== Rat NR8383 macrophages treated with 15 µg/ml Poly(I:C) versus untreated cells ==

Rat NR8383 alveolar macrophages were stimulated for 24 h in serum-free medium with 15 µg/ml Poly(I:C), a double-stranded RNA mimic that signals through Toll-like receptor 3, and compared with unstimulated cells by whole-cell label-free proteomics. The study aimed to reorient macrophages toward an anti-tumoral, pro-inflammatory phenotype.

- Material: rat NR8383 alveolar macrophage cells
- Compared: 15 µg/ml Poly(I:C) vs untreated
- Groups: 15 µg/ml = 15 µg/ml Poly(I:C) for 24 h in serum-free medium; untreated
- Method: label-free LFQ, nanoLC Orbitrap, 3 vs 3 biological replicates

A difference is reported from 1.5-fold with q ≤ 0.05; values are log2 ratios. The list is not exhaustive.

Of 1262 proteins tested, 5 were higher and none lower in “15 µg/ml” than in “untreated”.

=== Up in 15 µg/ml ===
{"gene": "Mx1", "protein_id": "P18588", "log2_fold_change": "+6.4"}
{"gene": "Oasl", "protein_id": "G3V645", "log2_fold_change": "+4.5"}
{"gene": "Gbp2", "protein_id": "Q63663", "log2_fold_change": "+2.5"}
{"gene": "Gch1", "protein_id": "P22288", "log2_fold_change": "+2.2"}
{"gene": "Emb", "protein_id": "O88775", "log2_fold_change": "+1.3"}

The antiviral effectors Mx1 and Oasl rise most strongly, together with Gbp2 and GTP cyclohydrolase 1, all typical interferon-induced proteins. Embigin, a cell-adhesion glycoprotein, also increases modestly.